# Proteins in the saliva of Pseudolycoriella hygida fungus gnat larvae (1 to 113 of 907)

Pseudolycoriella hygida (formerly Bradysia hygida) is a sciarid fly whose larvae feed on decaying plant matter and fungi. Twelve-day-old larvae had their last body segment tied off so that faeces could not mix with the secretions. Groups of larvae were then left in tubes for a few hours to release saliva, which was separated on a gel and digested for mass spectrometry. Proteins were identified against a protein set predicted from the newly sequenced genome, so names reflect similarity to known proteins in other species.

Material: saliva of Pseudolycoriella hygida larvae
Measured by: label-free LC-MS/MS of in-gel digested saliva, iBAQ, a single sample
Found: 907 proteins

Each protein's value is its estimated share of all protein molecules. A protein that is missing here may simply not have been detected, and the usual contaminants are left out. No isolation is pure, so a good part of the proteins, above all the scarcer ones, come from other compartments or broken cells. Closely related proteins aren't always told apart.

Bhyg_10183-RAproteinName:"SimilartoObp99 (Bhyg_10183-RA protein Name:Similar to Obp99a General odorant-binding protein 99a (Drosophila melanogaster) AED:0.46 eAED:0.63 QI:64): 120000 ppm; Bhyg_05868-RAproteinName:"Proteinofunkno (Bhyg_05868-RA protein Name:Protein of unknown function AED:0.21 eAED:0.21 QI:113): 89000 ppm; Bhyg_05068-RAproteinName:"SimilartoPrss1 (Bhyg_05068-RA protein Name:Similar to Prss16 Thymus-specific serine protease (Mus musculus) AED:0.06 eAED:0.06 QI:428): 42000 ppm; Bhyg_12688-RAproteinName:"SimilartoMiteg (Bhyg_12688-RA protein Name:Similar to Mite group 2 allergen-like Ixo r 2 (Ixodes ricinus) AED:0.13 eAED:0.13 QI:27): 33000 ppm; Bhyg_14007-RAproteinName:"SimilartoFABP3 (Bhyg_14007-RA protein Name:Similar to FABP3 Fatty acid-binding protein, heart (Ictidomys tridecemlineatus) AED:0.30 eAED:0.30 QI:24): 31000 ppm; Bhyg_06234-RAproteinName:"SimilartoFatty (Bhyg_06234-RA protein Name:Similar to Fatty acid-binding protein, muscle (Schistocerca gregaria) AED:0.23 eAED:0.23 QI:29): 28000 ppm; Bhyg_10267-RAproteinName:"SimilartoFour- (Bhyg_10267-RA protein Name:Similar to Four-domain proteases inhibitor (Melithaea caledonica) AED:0.19 eAED:0.20 QI:0): 23000 ppm; Bhyg_15199-RAproteinName:"Proteinofunkno (Bhyg_15199-RA protein Name:Protein of unknown function AED:0.13 eAED:0.13 QI:106): 19000 ppm; Bhyg_04996-RAproteinName:"SimilartoNPC2N (Bhyg_04996-RA protein Name:Similar to NPC2 NPC intracellular cholesterol transporter 2 (Pan troglodytes) AED:0.21 eAED:0.21 QI:0): 16000 ppm; Bhyg_05252-RAproteinName:"SimilartoAPODA (Bhyg_05252-RA protein Name:Similar to APOD Apolipoprotein D (Oryctolagus cuniculus) AED:0.20 eAED:0.29 QI:0): 16000 ppm; Bhyg_09149-RAproteinName:"Proteinofunkno (Bhyg_09149-RA protein Name:Protein of unknown function AED:0.80 eAED:0.80 QI:0): 15000 ppm; Bhyg_05191-RAproteinName:"SimilartoAAEL0 (Bhyg_05191-RA protein Name:Similar to AAEL007818 Trypsin 3A1 (Aedes aegypti) AED:0.54 eAED:0.54 QI:0): 14000 ppm; Bhyg_01775-RAproteinName:"SimilartoK12H4 (Bhyg_01775-RA protein Name:Similar to K12H4.7 Putative serine protease K12H4.7 (Caenorhabditis elegans) AED:0.07 eAED:0.07 QI:205): 13000 ppm; Bhyg_05204-RAproteinName:"SimilartoPrss1 (Bhyg_05204-RA protein Name:Similar to Prss16 Thymus-specific serine protease (Mus musculus) AED:0.68 eAED:0.68 QI:0): 13000 ppm; Bhyg_13311-RAproteinName:"SimilartoENSAN (Bhyg_13311-RA protein Name:Similar to ENSANGG00000000821 Probable fatty acid-binding protein (Anopheles gambiae) AED:0.31 eAED:0.31 QI:0): 12000 ppm; Bhyg_16438-RAproteinName:"Similarto27kDa (Bhyg_16438-RA protein Name:Similar to 27 kDa hemolymph protein (Galleria mellonella) AED:0.25 eAED:0.08 QI:47): 12000 ppm; Bhyg_06117-RAproteinName:"SimilartoawdNu (Bhyg_06117-RA protein Name:Similar to awd Nucleoside diphosphate kinase (Drosophila melanogaster) AED:0.07 eAED:0.07 QI:198): 11000 ppm; Bhyg_07206-RAproteinName:"Proteinofunkno (Bhyg_07206-RA protein Name:Protein of unknown function AED:0.07 eAED:0.07 QI:377): 10000 ppm; Bhyg_01942-RAproteinName:"SimilartoNPC2N (Bhyg_01942-RA protein Name:Similar to NPC2 NPC intracellular cholesterol transporter 2 (Bos taurus) AED:0.18 eAED:0.18 QI:12): 10000 ppm; Bhyg_15861-RAproteinName:"Proteinofunkno (Bhyg_15861-RA protein Name:Protein of unknown function AED:0.35 eAED:0.35 QI:0): 9500 ppm; Bhyg_01122-RAproteinName:"SimilartoIdgf4 (Bhyg_01122-RA protein Name:Similar to Idgf4 Chitinase-like protein Idgf4 (Glossina morsitans morsitans) AED:0.19 eAED:0.19 QI:0): 9500 ppm; Bhyg_08502-RAproteinName:"Proteinofunkno (Bhyg_08502-RA protein Name:Protein of unknown function AED:0.00 eAED:0.00 QI:87): 8000 ppm; Bhyg_10897-RAproteinName:"Proteinofunkno (Bhyg_10897-RA protein Name:Protein of unknown function AED:0.81 eAED:0.81 QI:0): 7100 ppm; Bhyg_09077-RAproteinName:"SimilartobprBa (Bhyg_09077-RA protein Name:Similar to bpr Bacillopeptidase F (Bacillus subtilis (strain 168)) AED:0.76 eAED:1.00 QI:0): 7000 ppm; Bhyg_15874-RAproteinName:"Proteinofunkno (Bhyg_15874-RA protein Name:Protein of unknown function AED:0.42 eAED:0.52 QI:53): 7000 ppm; Bhyg_12504-RAproteinName:"SimilartoAPODA (Bhyg_12504-RA protein Name:Similar to APOD Apolipoprotein D (Homo sapiens) AED:0.07 eAED:0.07 QI:221): 6500 ppm; Bhyg_07143-RAproteinName:"SimilartoAlase (Bhyg_07143-RA protein Name:Similar to Alaserpin (Manduca sexta) AED:0.29 eAED:0.29 QI:0): 6300 ppm; Bhyg_11792-RAproteinName:"SimilartoNep2N (Bhyg_11792-RA protein Name:Similar to Nep2 Neprilysin-2 (Drosophila melanogaster) AED:0.29 eAED:0.23 QI:0): 5300 ppm.
Bhyg_11793-RAproteinName:"SimilartoNep2N (Bhyg_11793-RA protein Name:Similar to Nep2 Neprilysin-2 (Drosophila melanogaster) AED:0.30 eAED:0.28 QI:0): 5200 ppm; Bhyg_16189-RAproteinName:"SimilartoPSAPP (Bhyg_16189-RA protein Name:Similar to PSAP Prosaposin (Homo sapiens) AED:0.08 eAED:0.08 QI:267): 5100 ppm; Bhyg_04714-RAproteinName:"SimilartoCD109 (Bhyg_04714-RA protein Name:Similar to CD109 CD109 antigen (Homo sapiens) AED:0.43 eAED:0.03 QI:448): 5100 ppm; Bhyg_12658-RAproteinName:"SimilartoPPO2P (Bhyg_12658-RA protein Name:Similar to PPO2 Phenoloxidase 2 (Drosophila melanogaster) AED:0.08 eAED:0.08 QI:164): 5000 ppm; Bhyg_07770-RAproteinName:"SimilartoEbpII (Bhyg_07770-RA protein Name:Similar to EbpIII Ejaculatory bulb-specific protein 3 (Drosophila melanogaster) AED:0.11 eAED:0.11 QI:314): 4900 ppm; Bhyg_10544-RAproteinName:"Proteinofunkno (Bhyg_10544-RA protein Name:Protein of unknown function AED:0.28 eAED:0.28 QI:0): 4700 ppm; Bhyg_01776-RAproteinName:"SimilartoK12H4 (Bhyg_01776-RA protein Name:Similar to K12H4.7 Putative serine protease K12H4.7 (Caenorhabditis elegans) AED:0.02 eAED:0.02 QI:363): 4500 ppm; Bhyg_00828-RAproteinName:"SimilartoSod1S (Bhyg_00828-RA protein Name:Similar to Sod1 Superoxide dismutase): 4500 ppm; Bhyg_15661-RAproteinName:"SimilartoAld1F (Bhyg_15661-RA protein Name:Similar to Ald1 Fructose-bisphosphate aldolase (Drosophila melanogaster) AED:0.28 eAED:0.28 QI:0): 4300 ppm; Bhyg_11511-RAproteinName:"Proteinofunkno (Bhyg_11511-RA protein Name:Protein of unknown function AED:0.55 eAED:0.66 QI:0): 4200 ppm; Bhyg_07456-RAproteinName:"SimilartoPheny (Bhyg_07456-RA protein Name:Similar to Phenylalanine 2-monooxygenase precursor (Pseudomonas sp.) AED:0.08 eAED:0.10 QI:0): 4100 ppm; Bhyg_16253-RAproteinName:"Proteinofunkno (Bhyg_16253-RA protein Name:Protein of unknown function AED:0.46 eAED:0.47 QI:35): 4000 ppm; Bhyg_07351-RAproteinName:"SimilartoPxdPe (Bhyg_07351-RA protein Name:Similar to Pxd Peroxidase (Drosophila melanogaster) AED:0.02 eAED:0.02 QI:0): 4000 ppm; Bhyg_15161-RAproteinName:"SimilartoLrrc1 (Bhyg_15161-RA protein Name:Similar to Lrrc15 Leucine-rich repeat-containing protein 15 (Rattus norvegicus) AED:0.13 eAED:0.16 QI:155): 3900 ppm; Bhyg_16230-RAproteinName:"SimilartoF56F1 (Bhyg_16230-RA protein Name:Similar to F56F10.1 Putative serine protease F56F10.1 (Caenorhabditis elegans) AED:0.03 eAED:0.04 QI:65): 3900 ppm; Bhyg_10571-RAproteinName:"SimilartoNPC2N (Bhyg_10571-RA protein Name:Similar to NPC2 NPC intracellular cholesterol transporter 2 (Bos taurus) AED:0.17 eAED:0.17 QI:176): 3900 ppm; Bhyg_05996-RAproteinName:"SimilartoK12H4 (Bhyg_05996-RA protein Name:Similar to K12H4.7 Putative serine protease K12H4.7 (Caenorhabditis elegans) AED:0.10 eAED:0.10 QI:171): 3600 ppm; Bhyg_04413-RAproteinName:"Proteinofunkno (Bhyg_04413-RA protein Name:Protein of unknown function AED:0.28 eAED:0.66 QI:0): 3500 ppm; Bhyg_00455-RAproteinName:"Proteinofunkno (Bhyg_00455-RA protein Name:Protein of unknown function AED:0.71 eAED:0.71 QI:109): 3500 ppm; Bhyg_02646-RAproteinName:"Proteinofunkno (Bhyg_02646-RA protein Name:Protein of unknown function AED:0.32 eAED:0.32 QI:264): 3500 ppm; Bhyg_16865-RAproteinName:"SimilartoCP12F (Bhyg_16865-RA protein Name:Similar to CP12 Flexible cuticle protein 12 (Hyalophora cecropia) AED:0.11 eAED:0.11 QI:0): 3400 ppm; Bhyg_15822-RAproteinName:"Proteinofunkno (Bhyg_15822-RA protein Name:Protein of unknown function AED:0.02 eAED:0.02 QI:88): 3400 ppm; Bhyg_07514-RAproteinName:"SimilartohlyEH (Bhyg_07514-RA protein Name:Similar to hlyE Hemolysin E (Escherichia coli O157:H7) AED:0.40 eAED:0.40 QI:0): 3200 ppm; Bhyg_06024-RAproteinName:"Proteinofunkno (Bhyg_06024-RA protein Name:Protein of unknown function AED:0.21 eAED:0.21 QI:111): 3200 ppm; Bhyg_05963-RAproteinName:"SimilartoPRY3C (Bhyg_05963-RA protein Name:Similar to PRY3 Cell wall protein PRY3 (Saccharomyces cerevisiae (strain ATCC 204508 / S288c)) AED:0.12 eAED:0.16 QI:41): 3100 ppm; Bhyg_00709-RAproteinName:"SimilartoCtrb1 (Bhyg_00709-RA protein Name:Similar to Ctrb1 Chymotrypsinogen B (Mus musculus) AED:0.00 eAED:0.00 QI:208): 3100 ppm; Bhyg_09571-RAproteinName:"SimilartoMipp1 (Bhyg_09571-RA protein Name:Similar to Mipp1 Multiple inositol polyphosphate phosphatase 1 (Drosophila melanogaster) AED:0.02 eAED:0.02 QI:603): 3100 ppm; Bhyg_16755-RAproteinName:"SimilartoPrss1 (Bhyg_16755-RA protein Name:Similar to Prss16 Thymus-specific serine protease (Mus musculus) AED:0.01 eAED:0.00 QI:355): 3100 ppm.
Bhyg_03989-RAproteinName:"SimilartobetaT (Bhyg_03989-RA protein Name:Similar to betaTub56D Tubulin beta-1 chain (Drosophila melanogaster) AED:0.30 eAED:0.30 QI:38): 3000 ppm; Bhyg_15756-RAproteinName:"SimilartoLRRC1 (Bhyg_15756-RA protein Name:Similar to LRRC15 Leucine-rich repeat-containing protein 15 (Homo sapiens) AED:0.23 eAED:0.13 QI:0): 3000 ppm; Bhyg_06462-RAproteinName:"SimilartoCatCa (Bhyg_06462-RA protein Name:Similar to Cat Catalase (Drosophila melanogaster) AED:0.06 eAED:0.06 QI:40): 2900 ppm; Bhyg_02674-RAproteinName:"SimilartoGapdh (Bhyg_02674-RA protein Name:Similar to Gapdh2 Glyceraldehyde-3-phosphate dehydrogenase 2 (Drosophila pseudoobscura pseudoobscura) AED:0.02 eAED:0.02 QI:213): 2900 ppm; Bhyg_07363-RAproteinName:"SimilartoSod3E (Bhyg_07363-RA protein Name:Similar to Sod3 Extracellular superoxide dismutase): 2800 ppm; Bhyg_06012-RAproteinName:"Proteinofunkno (Bhyg_06012-RA protein Name:Protein of unknown function AED:0.21 eAED:0.24 QI:52): 2700 ppm; Bhyg_08171-RAproteinName:"SimilartoMipp1 (Bhyg_08171-RA protein Name:Similar to Mipp1 Multiple inositol polyphosphate phosphatase 1 (Drosophila melanogaster) AED:0.00 eAED:0.00 QI:186): 2700 ppm; Bhyg_09102-RAproteinName:"SimilartoMipp1 (Bhyg_09102-RA protein Name:Similar to Mipp1 Multiple inositol polyphosphate phosphatase 1 (Drosophila melanogaster) AED:0.04 eAED:0.04 QI:171): 2700 ppm; Bhyg_13021-RAproteinName:"Proteinofunkno (Bhyg_13021-RA protein Name:Protein of unknown function AED:0.00 eAED:0.00 QI:114): 2700 ppm; Bhyg_14088-RAproteinName:"SimilartoV-typ (Bhyg_14088-RA protein Name:Similar to V-type proton ATPase subunit G (Manduca sexta) AED:0.04 eAED:0.04 QI:108): 2700 ppm; Bhyg_03874-RAproteinName:"Proteinofunkno (Bhyg_03874-RA protein Name:Protein of unknown function AED:0.52 eAED:0.53 QI:10): 2600 ppm; Bhyg_05680-RAproteinName:"SimilartoSpn42 (Bhyg_05680-RA protein Name:Similar to Spn42Dd Serine protease inhibitor 42Dd (Drosophila melanogaster) AED:0.27 eAED:0.02 QI:0): 2600 ppm; Bhyg_17688-RAproteinName:"SimilartoAKR1B (Bhyg_17688-RA protein Name:Similar to AKR1B10 Aldo-keto reductase family 1 member B10 (Homo sapiens) AED:0.14 eAED:0.15 QI:0): 2600 ppm; Bhyg_01879-RAproteinName:"Similartoalpha (Bhyg_01879-RA protein Name:Similar to alphaTub84B Tubulin alpha-1 chain (Drosophila melanogaster) AED:0.08 eAED:0.08 QI:244): 2600 ppm; Bhyg_01980-RAproteinName:"SimilartotsrCo (Bhyg_01980-RA protein Name:Similar to tsr Cofilin/actin-depolymerizing factor homolog (Drosophila melanogaster) AED:0.26 eAED:0.26 QI:206): 2600 ppm; Bhyg_03553-RAproteinName:"SimilartoChadl (Bhyg_03553-RA protein Name:Similar to Chadl Chondroadherin-like protein (Mus musculus) AED:0.00 eAED:0.00 QI:272): 2500 ppm; Bhyg_02961-RAproteinName:"SimilartoTryps (Bhyg_02961-RA protein Name:Similar to Trypsin-1 (Astacus astacus) AED:0.04 eAED:0.04 QI:38): 2400 ppm; Bhyg_12744-RAproteinName:"SimilartoSpn42 (Bhyg_12744-RA protein Name:Similar to Spn42Dd Serine protease inhibitor 42Dd (Drosophila melanogaster) AED:0.00 eAED:0.00 QI:56): 2300 ppm; Bhyg_15892-RAproteinName:"SimilartoIDH1I (Bhyg_15892-RA protein Name:Similar to IDH1 Isocitrate dehydrogenase): 2300 ppm; Bhyg_17030-RAproteinName:"SimilartoVha68 (Bhyg_17030-RA protein Name:Similar to Vha68-2 V-type proton ATPase catalytic subunit A (Anopheles gambiae) AED:0.11 eAED:0.11 QI:213): 2200 ppm; Bhyg_04533-RAproteinName:"SimilartochicP (Bhyg_04533-RA protein Name:Similar to chic Profilin (Drosophila melanogaster) AED:0.15 eAED:0.15 QI:0): 2200 ppm; Bhyg_04986-RAproteinName:"SimilartoFkbp1 (Bhyg_04986-RA protein Name:Similar to Fkbp12 Peptidyl-prolyl cis-trans isomerase Fkbp12 (Drosophila melanogaster) AED:0.23 eAED:0.23 QI:63): 2200 ppm; Bhyg_14532-RAproteinName:"SimilartoVHA55 (Bhyg_14532-RA protein Name:Similar to VHA55 V-type proton ATPase subunit B (Manduca sexta) AED:0.05 eAED:0.05 QI:156): 2100 ppm; Bhyg_16569-RAproteinName:"SimilartoObp99 (Bhyg_16569-RA protein Name:Similar to Obp99a General odorant-binding protein 99a (Drosophila melanogaster) AED:0.00 eAED:0.03 QI:466): 2100 ppm; Bhyg_12455-RAproteinName:"SimilartoTNKSP (Bhyg_12455-RA protein Name:Similar to TNKS Poly): 2000 ppm; Bhyg_02659-RAproteinName:"SimilartoRPS15 (Bhyg_02659-RA protein Name:Similar to RPS15 40S ribosomal protein S15 (Elaeis oleifera) AED:0.30 eAED:0.30 QI:91): 2000 ppm; Bhyg_15925-RAproteinName:"SimilartoTmprs (Bhyg_15925-RA protein Name:Similar to Tmprss9 Transmembrane protease serine 9 (Rattus norvegicus) AED:0.07 eAED:0.07 QI:0): 2000 ppm; Bhyg_09446-RAproteinName:"SimilartoENOSF (Bhyg_09446-RA protein Name:Similar to ENOSF1 Mitochondrial enolase superfamily member 1 (Homo sapiens) AED:0.09 eAED:0.09 QI:388): 2000 ppm.
Bhyg_16009-RAproteinName:"SimilartoLIPHL (Bhyg_16009-RA protein Name:Similar to LIPH Lipase member H (Homo sapiens) AED:0.00 eAED:0.00 QI:28): 2000 ppm; Bhyg_02197-RAproteinName:"Proteinofunkno (Bhyg_02197-RA protein Name:Protein of unknown function AED:0.00 eAED:0.00 QI:165): 1900 ppm; Bhyg_08317-RAproteinName:"SimilartoDeaf1 (Bhyg_08317-RA protein Name:Similar to Deaf1 Deformed epidermal autoregulatory factor 1 (Drosophila melanogaster) AED:0.30 eAED:0.34 QI:0): 1900 ppm; Bhyg_13913-RAproteinName:"SimilartoGILT1 (Bhyg_13913-RA protein Name:Similar to GILT1 GILT-like protein 1 (Drosophila melanogaster) AED:0.23 eAED:0.23 QI:7): 1800 ppm; Bhyg_06434-RAproteinName:"SimilartoEndoc (Bhyg_06434-RA protein Name:Similar to Endocuticle structural glycoprotein SgAbd-2 (Schistocerca gregaria) AED:0.18 eAED:0.18 QI:86): 1800 ppm; Bhyg_04396-RAproteinName:"Proteinofunkno (Bhyg_04396-RA protein Name:Protein of unknown function AED:0.13 eAED:0.16 QI:0): 1800 ppm; Bhyg_03476-RAproteinName:"SimilartoRpS27 (Bhyg_03476-RA protein Name:Similar to RpS27A Ubiquitin-40S ribosomal protein S27a (Drosophila melanogaster) AED:0.40 eAED:0.40 QI:0): 1700 ppm; Bhyg_06382-RAproteinName:"Proteinofunkno (Bhyg_06382-RA protein Name:Protein of unknown function AED:0.08 eAED:0.08 QI:199): 1700 ppm; Bhyg_05816-RAproteinName:"SimilartoAt2g4 (Bhyg_05816-RA protein Name:Similar to At2g43620 Endochitinase At2g43620 (Arabidopsis thaliana) AED:0.12 eAED:0.12 QI:236): 1700 ppm; Bhyg_07168-RAproteinName:"Proteinofunkno (Bhyg_07168-RA protein Name:Protein of unknown function AED:0.59 eAED:0.58 QI:0): 1700 ppm; Bhyg_03792-RAproteinName:"SimilartoPdiPr (Bhyg_03792-RA protein Name:Similar to Pdi Protein disulfide-isomerase (Drosophila melanogaster) AED:0.22 eAED:0.22 QI:0): 1600 ppm; Bhyg_16173-RAproteinName:"Proteinofunkno (Bhyg_16173-RA protein Name:Protein of unknown function AED:0.39 eAED:0.47 QI:93): 1600 ppm; Bhyg_09384-RAproteinName:"Similartoapolp (Bhyg_09384-RA protein Name:Similar to apolpp Apolipophorins (Drosophila melanogaster) AED:0.07 eAED:0.06 QI:0): 1500 ppm; Bhyg_03596-RAproteinName:"Proteinofunkno (Bhyg_03596-RA protein Name:Protein of unknown function AED:0.30 eAED:0.30 QI:235): 1500 ppm; Bhyg_15574-RAproteinName:"Proteinofunkno (Bhyg_15574-RA protein Name:Protein of unknown function AED:0.26 eAED:0.23 QI:0): 1400 ppm; Bhyg_14980-RAproteinName:"SimilartoPPIBP (Bhyg_14980-RA protein Name:Similar to PPIB Peptidyl-prolyl cis-trans isomerase B (Homo sapiens) AED:0.19 eAED:0.19 QI:410): 1400 ppm; Bhyg_04807-RAproteinName:"Proteinofunkno (Bhyg_04807-RA protein Name:Protein of unknown function AED:0.00 eAED:0.00 QI:26): 1400 ppm; Bhyg_10697-RAproteinName:"SimilartoRpL14 (Bhyg_10697-RA protein Name:Similar to RpL14 60S ribosomal protein L14 (Drosophila melanogaster) AED:0.13 eAED:0.13 QI:96): 1400 ppm; Bhyg_15181-RAproteinName:"Proteinofunkno (Bhyg_15181-RA protein Name:Protein of unknown function AED:0.65 eAED:0.83 QI:50): 1400 ppm; Bhyg_02442-RAproteinName:"SimilartoChymo (Bhyg_02442-RA protein Name:Similar to Chymotrypsin-2 (Vespa orientalis) AED:0.00 eAED:0.00 QI:262): 1400 ppm; Bhyg_02573-RAproteinName:"SimilartoPPAF2 (Bhyg_02573-RA protein Name:Similar to PPAF2 Phenoloxidase-activating factor 2 (Holotrichia diomphalia) AED:0.25 eAED:0.26 QI:0): 1400 ppm; Bhyg_10586-RAproteinName:"SimilartoRpLP1 (Bhyg_10586-RA protein Name:Similar to RpLP1 60S acidic ribosomal protein P1 (Drosophila melanogaster) AED:0.18 eAED:0.18 QI:27): 1300 ppm; Bhyg_05007-RAproteinName:"SimilartoMdh1M (Bhyg_05007-RA protein Name:Similar to Mdh1 Malate dehydrogenase, cytoplasmic (Rattus norvegicus) AED:0.05 eAED:0.05 QI:408): 1300 ppm; Bhyg_13963-RAproteinName:"Proteinofunkno (Bhyg_13963-RA protein Name:Protein of unknown function AED:0.00 eAED:0.00 QI:437): 1300 ppm; Bhyg_01625-RAproteinName:"SimilartoTrx-2 (Bhyg_01625-RA protein Name:Similar to Trx-2 Thioredoxin-2 (Drosophila yakuba) AED:0.18 eAED:0.18 QI:74): 1300 ppm; Bhyg_08604-RAproteinName:"SimilartoVG1-G (Bhyg_08604-RA protein Name:Similar to VG1-GAMMA Vitellogenin-1 (Ceratitis capitata) AED:0.07 eAED:0.07 QI:323): 1300 ppm; Bhyg_04903-RAproteinName:"SimilartoCytoc (Bhyg_04903-RA protein Name:Similar to Cytochrome c (Sarcophaga peregrina) AED:0.40 eAED:0.40 QI:0): 1300 ppm; Bhyg_14145-RAproteinName:"SimilartoHsc70 (Bhyg_14145-RA protein Name:Similar to Hsc70-4 Heat shock 70 kDa protein cognate 4 (Drosophila melanogaster) AED:0.10 eAED:0.10 QI:0): 1300 ppm.
Bhyg_09852-RAproteinName:"SimilartoCalrC (Bhyg_09852-RA protein Name:Similar to Calr Calreticulin (Drosophila melanogaster) AED:0.13 eAED:0.13 QI:8): 1300 ppm.

An odorant-binding-like protein leads the list, alongside several trypsin- and chymotrypsin-like serine proteases and lipid-binding proteins such as fatty acid-binding, NPC2-like and apolipoprotein D-like proteins. Many abundant entries are proteins of unknown function. Cytoplasmic proteins such as fructose-bisphosphate aldolase and nucleoside diphosphate kinase, plus a hemolymph-like protein, point to some carryover of cells or hemolymph into the collected saliva.